# Fatty acids, eicosanoids and bile acids in plasma of chow-fed 129S6/SvEvTac mice

Plasma was taken after a 2-hour fast from 129S6/SvEvTac mice bought from a different supplier than the related 129S1 strain and kept on standard chow. A targeted panel of free fatty acids, eicosanoids, sphingosine-1-phosphate and bile acids was measured by reversed-phase LC-MS in negative ion mode.

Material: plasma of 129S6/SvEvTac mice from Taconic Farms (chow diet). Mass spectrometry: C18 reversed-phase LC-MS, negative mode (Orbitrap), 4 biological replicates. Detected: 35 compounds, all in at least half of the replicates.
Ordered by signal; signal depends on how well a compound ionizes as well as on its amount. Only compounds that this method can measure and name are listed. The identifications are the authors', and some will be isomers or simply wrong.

- DHA
- S1P
- Taurocholic acid
- Arachidonic acid
- EPA
- Linoleic acid
- Cholic acid
- Tauromuricholic acid
- Oleic acid
- Taurohyodeoxycholic acid or Tauroursodeoxycholic acid
- Taurodeoxycholic acid
- Palmitic acid
- Docosapentaenoic acid
- Deoxycholic acid
- Taurochenodeoxycholic acid
- Palmitoleic acid
- gamma-Linolenic acid
- Stearic acid
- 12(S)-HETE
- beta-Muricholic acid
- PGE2
- 8,11,14-Eicosatrienoic acid
- Adrenic acid
- Hyodeoxycholic acid or Ursodeoxycholic acid
- Myristoleic acid
- Taurolithocholic acid
- Myristic acid
- 5-HETE
- Glycocholic acid
- 11-HETE
- Glycodeoxycholic acid
- Chenodeoxycholic acid
- Glycochenodeoxycholic acid
- 15(S)-HETE
- alpha-Muricholic acid

Docosahexaenoic acid and sphingosine-1-phosphate head the list. Among bile acids, taurine conjugates such as taurocholic acid rank well above the glycine conjugates, which is typical of mice.